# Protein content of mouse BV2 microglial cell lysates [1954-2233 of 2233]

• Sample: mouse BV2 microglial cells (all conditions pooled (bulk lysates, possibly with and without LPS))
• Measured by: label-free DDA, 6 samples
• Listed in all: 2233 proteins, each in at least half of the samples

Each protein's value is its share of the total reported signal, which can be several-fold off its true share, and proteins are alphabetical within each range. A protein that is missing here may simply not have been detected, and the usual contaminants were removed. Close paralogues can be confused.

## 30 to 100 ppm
• Aarsd1
• Abitram
• Alg5
• Ccdc124
• Cd14
• Cdc73
• Cdk9
• Clec10a
• Clpx
• Clybl
• Ctnnd1
• Cul4a
• Ddx18
• Ddx20
• Dennd4c
• Dhx38
• Dmxl1
• Dock2
• Flad1
• Gapvd1
• Gfm1
• Gtf2i
• Hspbp1
• Itsn2
• Kdm1a
• Kif2a
• Ltv1
• Macroh2a1
• Mical1
• Mms19
• Mthfd2
• Mycbp
• Myh10
• Nadk
• Ndufs2
• Nup155
• Nup50
• Pdcd4
• Pih1d1
• Poldip2
• Ppm1b
• Psph
• Ptpn12
• Rab18
• Rab31
• Ranbp10/Ranbp9
• Ranbp2
• Raph1
• Rasa1
• Rassf2
• Rela
• Rfc2
• Ripk1
• Scarb2
• Scyl1
• Setd3
• Sh3bp1
• Sh3pxd2b
• Skic2
• Spats2
• Ssrp1
• Stk38
• Stxbp1
• Trim25
• Trmt61a
• Usp15
• Vps52
• Washc4
• Wbp11
• Wdr55

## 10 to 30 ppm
• Aak1
• Abcd1
• Acbd5
• Acss2
• Agl
• Ahcyl2
• Akap1
• Alpl
• Ap2a2
• Apaf1
• Araf
• Arap1
• Arfgef3
• Arhgap17
• Arhgap30
• Arhgef1
• Ascc3
• Atp1a3/Atp1a2
• Cbl
• Ccdc88b
• Cnot1
• Commd10
• Copg2
• Ctu2
• Cul5
• Dctn4
• Ddx41
• Dennd4a
• Deptor
• Dhx29
• Dock10
• Dock11
• Dok1
• Drg2
• Echdc1
• Efcab3
• Efl1
• Ehbp1l1
• Eif2ak2
• Eps15l1
• Exoc1
• Exoc2
• Fbll1
• Fhod1
• Fv4
• Fyb1
• Fyttd1
• Gbp3
• Gemin4
• Get4
• Gga2
• Git1
• Git2
• Golgb1
• Gphn
• Gpx1
• Gtpbp1
• Hdac6
• Ifit1
• Ifit2
• Ift22
• Inppl1
• Ints4
• Kpna2
• Larp4b
• Lig1
• Lrrc40
• Lsm1
• Map7d1
• Micall2
• Mpdu1
• Mrpl11
• Myo1g
• Myo9b
• Naip2
• Ncapd2
• Ncapg
• Ncaph
• Ndufab1
• Nek9
• Nfatc2
• Nip7
• Nop16
• Numa1
• Nup35
• Nup98
• Oas1a
• Parvg
• Patl1
• Pc
• Pcyox1l
• Pgm3
• Pigk
• Pik3ap1
• Pikfyve
• Pkn1
• Plcb3
• Pofut1
• Pop1
• Ppp1r21
• Ppp6r1
• Prkag1/Prkag2
• Prp4k
• Ptk2b
• Pvr
• Q6PIU9 – Uncharacterized protein FLJ45252 homolog
• Q91V76 – Ester hydrolase C11orf54 homolog
• Rab35
• Rab3gap1
• Rab3gap2
• Rabgap1/Rabgap1l
• Rad21
• Rcor1
• Rfc5
• Rnasel
• Rock2
• Rpap3
• Rps6ka3
• Rufy1
• Scel
• Scyl2
• Sec14l2
• Sec16a
• Sec61g
• Sil1
• Skap2
• Slc4a7
• Smarca4
• Smarca5
• Smg9
• Sntb2
• Snx9
• Specc1
• Stat6
• Strn4
• Supt16h
• Tap2
• Tbc1d13
• Tbcb
• Tex10
• Tmlhe
• Tmx2
• Tnpo2
• Tp53bp1
• Tra2a
• Trip4
• Ubap2
• Ube4b
• Usp10
• Usp47
• Vcpip1
• Vipas39
• Vma12
• Vps41
• Vps51
• Vps53
• Washc1
• Washc5
• Wasl
• Wdr41
• Wdr45
• Wdr7
• Wnk1
• Xab2
• Xpo5
• Xrcc6
• Xrn1
• Zmpste24

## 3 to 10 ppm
• Atg2a
• Atg2b
• Birc6
• Chil3
• Cog1
• Cog7
• Dvl2
• Edc3
• Golga3
• Ikbke
• Lix1l
• Mccc2
• Mon2
• Mtor
• Pald1
• Parp9
• Reps1
• Resf1
• Speg
• Stambpl1
• Stim1
• Synrg
• Tcp11l2
• Vps37a

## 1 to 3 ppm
• Acaca
• Aftph
• Bcas3
• Dsp
• Gne
• Golga4
• Haus6
• Hells
• Nefh
• Pcm1
• Smcr8
• Tanc1
• Trip11
• Wipi2

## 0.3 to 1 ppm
• Ina – Alpha-internexin
• Mccc1 – Methylcrotonoyl-CoA carboxylase subunit alpha, mitochondrial
• Pcca – Propionyl-CoA carboxylase alpha chain, mitochondrial
• TurboID